## MYOZ1 (Myozenin-1), Sus scrofa

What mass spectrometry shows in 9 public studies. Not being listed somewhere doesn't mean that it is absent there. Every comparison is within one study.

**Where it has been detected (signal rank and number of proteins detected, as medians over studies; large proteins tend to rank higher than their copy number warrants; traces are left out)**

• skeletal muscle [#54 of 1800 (4 studies, 32 to 72)]
• triceps brachii muscle [#42 of 950 (1 study)]
• biceps femoris muscle [#48 of 910 (1 study)]
• skeletal muscle (thigh) [#77 of 1700 (1 study)]
• skeletal muscle (upper arm) [#75 of 1600 (1 study)]
• skeletal muscle [#62 of 780 (1 study)]
• vocal fold [#120 of 1600 (1 study)]
• longissimus dorsi muscle [#260 of 5100 (1 study)]
• fermented sausage (Sus scrofa with Lactococcus lactis) [#300 of 1900 (1 study)]

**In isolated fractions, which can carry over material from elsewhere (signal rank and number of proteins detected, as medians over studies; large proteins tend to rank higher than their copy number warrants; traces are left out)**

• blood plasma, depleted of abundant proteins [#220 of 1100 (1 study)]

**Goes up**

• 6 months vs 0 months old, large-body Lijiang pigs [longissimus dorsi muscle of large-body Lijiang pigs]: 7.4-fold (n=3)
• 6 months vs 0 months old, small-body Lijiang pigs [longissimus dorsi muscle of small-body Lijiang pigs]: 4.7-fold (n=3)

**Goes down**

• abdominal sepsis with early APRV vs sham laparotomy [blood plasma of female Yorkshire pigs depleted of abundant proteins, 36 h into the experiment]: 3-fold (n=4)
• DMD exon 52 deletion vs wild type, younger than 1 week [skeletal muscle of domestic pigs]: 3.5-fold (n=4)
• Duchenne muscular dystrophy model (DMD exon 52 deletion) vs wild type [skeletal muscle (tibialis cranialis) of 3.5-month-old pigs]: 2.1-fold (n=3)